== CTHT_0060540 (Uncharacterized protein) in Chaetomium thermophilum ==

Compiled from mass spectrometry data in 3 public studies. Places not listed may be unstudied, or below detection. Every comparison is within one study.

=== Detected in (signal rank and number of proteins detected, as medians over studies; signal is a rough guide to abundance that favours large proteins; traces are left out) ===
  cultured cells	rank 370 of 5000 (1 study)
  mycelium	rank 540 of 3700 (1 study)

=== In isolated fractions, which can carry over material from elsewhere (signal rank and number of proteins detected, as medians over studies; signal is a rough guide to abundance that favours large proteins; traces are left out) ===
  cultured cells, high-molecular-weight SEC fractions	rank 240 of 3000 (1 study)